## A1CF (APOBEC1 complementation factor), Sus scrofa

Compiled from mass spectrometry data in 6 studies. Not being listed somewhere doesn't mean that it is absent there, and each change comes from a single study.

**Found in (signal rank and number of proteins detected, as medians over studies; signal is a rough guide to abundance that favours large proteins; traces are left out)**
  liver	rank 950 of 3700 (2 studies, 830 to 1100)
  pancreas	rank 1900 of 6500 (2 studies)

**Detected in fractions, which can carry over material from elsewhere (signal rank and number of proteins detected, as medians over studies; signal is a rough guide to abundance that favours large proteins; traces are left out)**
  liver, microsomes	rank 390 of 1800 (1 study)
  liver, microsomes	rank 430 of 1600 (1 study)